# OsJ_08472 – PPIase cyclophilin-type domain-containing protein in Oryza sativa

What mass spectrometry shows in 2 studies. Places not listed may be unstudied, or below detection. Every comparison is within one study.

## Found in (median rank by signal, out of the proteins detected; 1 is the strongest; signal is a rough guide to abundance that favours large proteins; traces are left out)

- cultured cells  no. 810 of 1900 (1 study)
- seed  no. 4200 of 6000 (1 study)
- leaf  no. 4900 of 7800 (1 study)